Pseudomonas aeruginosa PA1372, DNA helicase

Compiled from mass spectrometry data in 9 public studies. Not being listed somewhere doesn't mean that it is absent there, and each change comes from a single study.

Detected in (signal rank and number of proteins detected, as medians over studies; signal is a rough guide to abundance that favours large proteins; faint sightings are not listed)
• cultured cells (Pseudomonas aeruginosa with Pseudomonas phage phiKZ)	rank 840 of 3000 (2 studies, 750 to 920)
• cultured cells	rank 820 of 2600 (7 studies, 420 to 1100)
• intracellular in epithelial cells (Pseudomonas aeruginosa with Homo sapiens)	rank 2000 of 4200 (1 study)

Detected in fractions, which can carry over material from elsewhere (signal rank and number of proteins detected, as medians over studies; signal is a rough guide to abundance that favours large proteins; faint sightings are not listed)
• cultured cells, extracellular vesicles	rank 520 of 1800 (1 study)